Title: Interferon-related developmental regulator 1 (Ifrd1) in Mus musculus

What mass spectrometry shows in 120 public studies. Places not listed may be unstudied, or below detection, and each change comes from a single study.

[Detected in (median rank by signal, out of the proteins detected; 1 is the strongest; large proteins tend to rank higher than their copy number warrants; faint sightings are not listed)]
- pancreas  no. 1300 of 7000 (3 studies, 620 to 3500)
- MH22a cells  no. 1600 of 6300 (1 study)
- NSC-34 cells  no. 1700 of 6300 (1 study)
- B16 cells  no. 1600 of 5600 (1 study)
- BMA3.1A7 cells  no. 1600 of 5500 (1 study)
- LLC cells  no. 1800 of 5500 (1 study)
- MII oocytes  no. 1800 of 5200 (2 studies, 370 to 3200)
- liver sinusoidal endothelial cells  no. 2300 of 6500 (1 study)
- B cells  no. 2500 of 7500 (1 study)
- ML-1 cells  no. 2500 of 7000 (1 study)
- IMG microglial cells  no. 2700 of 7700 (2 studies, 2600 to 2700)
- cancer-associated fibroblasts  no. 2400 of 5500 (1 study)
- immortalized macrophages  no. 2300 of 4900 (1 study)
- BV-2 cells  no. 2600 of 6200 (3 studies, 900 to 4900)
- NIH-3T3 cells  no. 2800 of 6800 (3 studies, 760 to 3100)
- LM3 cells  no. 2800 of 5800 (1 study)
- lung adenocarcinoma cells  no. 2700 of 5500 (1 study)
- naive CD4+ T cells  no. 2400 of 4200 (2 studies, 2000 to 2700)
- activated CD4+ T cells  no. 2400 of 4400 (1 study)
- CLU177 cells  no. 2400 of 4100 (1 study)
- embryonic fibroblasts  no. 3000 of 6500 (13 studies, middle half 2700 to 4400)
- lymph node T cells  no. 3200 of 7000 (1 study)
- RAW264.7 cells  no. 2900 of 5500 (2 studies)
- Paneth cells (Mus musculus with Salmonella enterica)  no. 2600 of 4600 (1 study)
- small cell lung cancer cells  no. 3000 of 5700 (1 study)
- N9 microglia  no. 3100 of 6300 (1 study)
- immortalized bone marrow-derived macrophages  no. 2900 of 5100 (3 studies, 2800 to 3000)
- E0771 cells  no. 3200 of 6000 (1 study)
- B16-F10 cells  no. 3600 of 7400 (1 study)
- Pfa1 cells  no. 2700 of 4100 (1 study)
- J774A.1 cells  no. 3300 of 5900 (1 study)
- lung fibroblasts  no. 3600 of 7100 (1 study)
- embryonic stem cells  no. 3500 of 6200 (8 studies, middle half 2600 to 3600)
- CD8+ T cells  no. 3600 of 6800 (9 studies, middle half 3100 to 4000)
- colon epithelial cells  no. 3900 of 7700 (1 study)
- Neuro-2a cells  no. 3900 of 7200 (2 studies, 3000 to 4700)
- mIMCD-3 cells  no. 3300 of 5100 (2 studies, 2900 to 3700)
- activated B cells  no. 4200 of 7800 (2 studies, 3700 to 4600)
- pancreatic cancer cells  no. 4000 of 7100 (1 study)
- cortical neurons  no. 4400 of 8600 (1 study)
- Hepa 1-6 cells  no. 4300 of 7800 (1 study)
- primary neurons  no. 4900 of 9200 (1 study)
- neural progenitor cells  no. 4000 of 6300 (1 study)
- C2C12 cells  no. 4400 of 7200 (1 study)
- subcutaneous adipose tissue  no. 4800 of 8700 (1 study)
- MutuDC cells  no. 4200 of 6400 (1 study)
- spinal cord stem cell cultures  no. 4600 of 7700 (1 study)
- cytotoxic T cells  no. 4200 of 6000 (1 study)
- visceral adipose tissue  no. 5200 of 8700 (1 study)
- pluripotent stem cells  no. 4700 of 7000 (1 study)
- fibroblasts  no. 5200 of 7900 (1 study)
- brown adipose tissue  no. 5300 of 7900 (1 study)
- MIN6 cells  no. 5800 of 8300 (1 study)
- lung  no. 6300 of 9400 (2 studies, 6000 to 6600)

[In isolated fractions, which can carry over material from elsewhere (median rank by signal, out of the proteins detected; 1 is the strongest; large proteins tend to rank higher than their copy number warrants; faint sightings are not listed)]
- neocortex, 80S ribosomes  no. 420 of 2200 (1 study)

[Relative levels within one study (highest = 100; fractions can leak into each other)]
- fractions of 4T1 cells: small extracellular vesicles 100, 2800 g pellet 51, large extracellular vesicles 47, blebbisomes 27, down to motile vesicles 7

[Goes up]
- mouse 661W photoreceptor-derived cells; 50 uM H2O2 for 6 h vs untreated: 1.5× (n=3)
- mouse 661W photoreceptor-derived cells; 50 uM H2O2 for 12 h vs untreated: 1.5× (n=3)
- splenic B cells from Cd23-cre mice activated for 24 h on CD40L-expressing feeder cells with IL-4; Eif4a1 knockout vs wild type: 2.3× (n=3)
- primary B cells from mouse lymph nodes; MYCi361 vs untreated, both activated: 4.4× (n=3)
- primary B cells from mouse lymph nodes; activated vs naive: 1.7× (n=3)
- membrane fraction of bone marrow cells from INR leukemic mice cultured ex vivo; methyl beta-cyclodextrin (24 h) vs vehicle: 1.6× (n=3)
- bone marrow-derived macrophages differentiated in vitro with M-CSF from C57BL/6J mice; LPS (10 ng/ml, 24 h) vs untreated: 2.8× (n=4)
- C2C12 mouse myotubes; sorafenib vs DMSO: quantified only in Sorafenib (n=3)
- primary CD4+ T cells from mice transduced with a Foxk1 vector vs primary CD4+ T cells from mice transduced with an empty vector; FOXK1 overexpression vs empty vector, both activated with CD3/CD28 for 24 h: 2.1× (n=4)
- primary CD4+ T cells from mice transduced with a Foxk1 vector vs primary CD4+ T cells from mice transduced with an empty vector; FOXK1 overexpression vs empty vector, both activated with CD3/CD28 for 48 h: 1.7× (n=4)
- primary CD4+ T cells from mice transduced with an empty vector; CD3/CD28 activation for 24 h vs non-stimulated, empty vector: 1.8× (n=4)
- primary CD4+ T cells from mice transduced with an empty vector; CD3/CD28 activation for 48 h vs non-stimulated, empty vector: 2.5× (n=4)
- EpCAM+ colonic epithelial cells sorted from distal colon of C57BL/6 mice; C. rodentium-attached vs non-attached cells, wild-type infection at 6 dpi: 2.1× (n=3)
- EpCAM+ colonic epithelial cells sorted from distal colon of C57BL/6 mice; C. rodentium-attached vs non-attached cells, CRM12 infection at 6 dpi: 2.4× (n=3)
- cultured mouse cells with mutant ZNG1 vs cultured mouse cells with wild-type ZNG1; ZNG1 mutant vs wild type, both with Beng50: 2.7× (n=4)
- in vitro activated cytotoxic T lymphocytes from mouse, maintained in IL-2; Usp30 knockout vs wild type, IL-2 maintained: 2.5× (n=4)
- in vitro activated cytotoxic T lymphocytes from mouse, maintained in IL-2; Usp30 knockout vs wild type, both restimulated with anti-CD3 for 4.5 h plus cycloheximide: 3.2× (n=4)
- mouse cytotoxic T lymphocytes (CD8+ effector T cells) expanded in culture; doxycycline (4.5 h) vs untreated, both restimulated with anti-CD3: 1.9× (n=4)
- mouse embryonic stem cells (E14TG2a) differentiated towards epiblast-like cells; 48 h of epiblast-like cell induction vs untreated: 13× (n=4)
- mouse embryonic stem cells (E14TG2a) differentiated towards epiblast-like cells; 72 h of epiblast-like cell induction vs untreated: 8.9× (n=4)
- mouse E14Tg2a embryonic stem cells; epiblast-like stem cells (72 h) vs 2iL ground state: 2.6× (n=3)
- female 1.8 XX mouse embryonic stem cells; Klhl13 and Dusp9 heterozygous deletion vs XX wild type: 2.2× (n=6)
- mouse CCE embryonic stem cells; wild-type LSD1 rescue vs Lsd1 knockout: 1.4× (n=4)
- epiblast-like cells differentiated for 48 h from mouse J1 embryonic stem cells vs naive mouse J1 embryonic stem cells cultured in 2i/LIF; epiblast-like cells (48 h differentiation) vs naive embryonic stem cells, both wild type: 3.1× (n=3)
- mouse EPP2 pancreatic cancer cells with doxycycline-induced Cas9; Ctu1 knockout vs control, both with 50 nM rapamycin: 1.9× (n=5)
- cranial motor neurons induced from mouse embryonic stem cells; cyclopiazonic acid (36 h) vs untreated: 1.9× (n=2)
- mouse embryonic stem cell-derived gastruloids; 48 h vs 0 h: 1.6× (n=3)
- mouse embryonic stem cell-derived gastruloids; 120 h vs 0 h: 1.9× (n=3)
- mouse Hepa1-6 hepatoma cells; 6-AN/Cys@ZIF-8 (24 h) vs untreated: 4.4× (n=4)
- immortalized adult-derived mouse microglial (IMG) cells; interleukin-4 (24 h) vs untreated, in wild type cells: 2× (n=3)
- immortalized adult-derived mouse microglial (IMG) cells; LPS (24 h) vs untreated, in wild type cells: 6.4× (n=3)
- immortalized adult-derived mouse microglial (IMG) cells; interleukin-4 (24 h) vs untreated, in Kdm5b knockout cells: 1.6× (n=3)
- immortalized adult-derived mouse microglial (IMG) cells; LPS (24 h) vs untreated, in Kdm5b knockout cells: 5.1× (n=3)
- immortalised bone marrow-derived macrophages (iBMDM) from mice, control sgRNA; LPS (12 h) vs untreated: 1.6× (n=4)
- immortalized bone-marrow-derived macrophages from mice; Pam3CSK4 (100 ng/mL, 6 h) vs untreated: 1.8× (n=3)
- immortalized bone-marrow-derived macrophages from mice; Pam3CSK4 priming then transfected Kdo2-lipid A vs untreated: 2.2× (n=3)
- immortalized mouse macrophages (wild type); LPS (24 h) vs untreated: 1.9× (n=3)
- immortalized mouse macrophages with CRISPR MARCKS knockout; LPS (24 h) vs untreated, in MARCKS knockout cells: 2× (n=3)
- liver of mice fed a choline-deficient, L-amino acid-defined, high-fat diet; CGI-58 ASO vs control ASO, both on CDAHFD: 2.3× (n=6)
- liver of mice; liver-specific Lonp1 knockout vs wild type: quantified only in Lonp1 knockout (n=3)
- mouse macrophages in culture; Neisseria OMVs (50 µg/mL, 24 h) vs PBS: 3× (n=3)
- mouse MBEC4 brain microvascular endothelial cells; low arginine vs normal arginine medium, both with GCN2iB: 1.6× (n=3)
- mouse embryonic fibroblast (MEF) cells; osmotic stress (sucrose 450 mosm/L, 24 h) vs control medium, both mock transfected: 3.3× (n=5)
- mouse embryonic fibroblast (MEF) cells; osmotic stress (sucrose 450 mosm/L, 24 h) vs control medium, both Bpgm knockdown: 2.6× (n=5)
- MutuDC dendritic cell line from mouse; CpG vs mock: 1.5× (n=3)
- pancreas of mice; cerulein-induced acute pancreatitis vs sham: 4.1× (n=6)
- cultured NG2-positive pericytes from mouse skin; siRNA knockdown vs negative control siRNA: 1.8× (n=3)
- mouse RAW264.7 macrophage cells; heat stress vs control: 1.6× (n=3)
- RAW264.7-Dox-Cas9 mouse macrophage cells with Cas9 induced by doxycycline; Psmb7 knockout vs ROSA control knockout, untreated: 2.3× (n=3)
- RAW264.7-Dox-Cas9 mouse macrophage cells with Cas9 induced by doxycycline; Psmb7 knockout vs ROSA control knockout, both stimulated with LPS: 2.7× (n=3)
- back skin of adult mice; imiquimod with vehicle gel vs vehicle gel only: 1.6× (n=6)

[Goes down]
- secreted proteins in concentrated culture supernatant of mouse 9091 pancreatic cancer cells; trametinib plus nintedanib (3 days) vs untreated: quantified only in 9091 control (n=3)
- secreted proteins in concentrated culture supernatant of mouse 9091 pancreatic cancer cells; trametinib plus nintedanib (7 days) vs untreated: quantified only in 9091 control (n=3)
- B cells purified from lymph nodes of adult C57BL/6 mice; anti-CD40 (40 h) vs naive: 2.1× (n=3)
- B cells purified from lymph nodes of adult C57BL/6 mice; anti-CD40 + IL-4 (40 h) vs naive: 3.1× (n=3)
- B cells purified from lymph nodes of adult C57BL/6 mice; anti-IgM (40 h) vs naive: 5.1× (n=3)
- B cells purified from lymph nodes of adult C57BL/6 mice; anti-IgM + anti-CD40 (40 h) vs naive: 2.2× (n=3); this study has 2 more such comparisons
- mouse Ba/F3 pro-B cells expressing JAK2 V617F; Ybx1 shRNA knockdown vs non-targeting shRNA: 2.1× (n=4)
- bone marrow-derived macrophages differentiated in vitro with M-CSF from C57BL/6J mice; LPS plus dexamethasone vs LPS alone (24 h): 2.6× (n=4)
- C2C12 mouse myoblast cells; Zbed6 knockout vs wild type: 3.7×
- CD8 T cells sorted from lymph nodes of P14 TCR-transgenic mice after in vitro peptide stimulation; PD184352 (2 uM) vs no inhibitor, both GP33-stimulated for 24 h: 3.4× (n=3)
- in vitro activated cytotoxic T lymphocytes from mouse, maintained in IL-2; cycloheximide vs none, during 4.5 h anti-CD3 restimulation, wild type: 3× (n=4)
- mouse embryonic fibroblasts and early iPSC colonies during reprogramming with Yamanaka factors; CYLD-deficient vs wild-type, day 3 of reprogramming: 2.8× (n=3)
- mouse embryonic fibroblasts and early iPSC colonies during reprogramming with Yamanaka factors; CYLD-deficient vs wild-type, day 4 of reprogramming: 1.7× (n=3)
- mouse embryonic fibroblasts with non-phosphorylatable eIF2α (S51A, A/A); 200 nM halofuginone (5 h) vs untreated, in eIF2α A/A cells: 1.4× (n=2)
- mouse EPP2 pancreatic cancer cells with doxycycline-induced Cas9; 50 nM rapamycin (40 h) vs DMSO in Ctu1 knockout cells: 1.7× (n=5)
- mouse EPP2 pancreatic cancer cells with doxycycline-induced Cas9; 50 nM rapamycin (40 h) vs DMSO in Elp3 knockout cells: 2.1× (n=5)
- late 2-cell embryos of B6D2F1 mice vs late 1-cell embryos of B6D2F1 mice; late 2-cell embryos vs late 1-cell embryos: 2.5× (n=2)
- quiescent primary lung fibroblasts from mice, grown to confluence in culture; 32 °C vs 37 °C, both in 350 mOsm/l medium: 1.4× (n=2)
- mouse MH22a hepatoma cells; tirapazamine-resistant subline (kept in 5 µM tirapazamine) vs parental line: 1.9× (n=3)
- sorted male germ cells from mouse testis; round spermatids vs late diplotene spermatocytes: 1.6× (n=3)
- back skin of adult mice; cligosiban vs vehicle gel, both with imiquimod: 2× (n=6)
- back skin of adult mice; anti-IL-17RA antibody vs vehicle gel, both with imiquimod: 1.7× (n=6)
- sorted male germ cells from mouse testis; zygotene vs leptotene spermatocytes: quantified only in Leptotene (n=3)

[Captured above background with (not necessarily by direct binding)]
- TurboID streptavidin pull-downs from mouse embryonic fibroblast cells; TurboID pull-down vs general negative control: 2× (n=5)
- TRAP eluates from hearts of RiboTag mice; HA ribosome pull-down vs control without HA, sham surgery: quantified only in Sham HA (n=4)
- TRAP eluates from hearts of RiboTag mice; HA ribosome pull-down vs control without HA, after transverse aortic constriction: quantified only in TAC HA (n=4)

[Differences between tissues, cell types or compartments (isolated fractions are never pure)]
- extracellular vesicles from mouse 4T1 breast cancer cells; MoVes vs small EVs: 13× lower (n=3)
- extracellular vesicles from mouse 4T1 breast cancer cells; MoVes vs large EVs: 7.9× lower (n=3)